## Diadenylate cyclase (dacA), Bacteroides thetaiotaomicron

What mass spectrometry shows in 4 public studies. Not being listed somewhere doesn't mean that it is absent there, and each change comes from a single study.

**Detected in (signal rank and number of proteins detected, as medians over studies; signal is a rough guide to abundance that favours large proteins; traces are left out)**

• cultured cells [rank 1200 of 2000 (3 studies, 940 to 1400)]
• cultured cells (Bacteroides thetaiotaomicron with Agathobacter rectalis) [rank 1200 of 2000 (1 study)]

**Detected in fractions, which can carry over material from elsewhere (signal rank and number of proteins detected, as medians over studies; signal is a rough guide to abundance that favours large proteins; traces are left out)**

• cultured cells, membranes [rank 440 of 3200 (1 study)]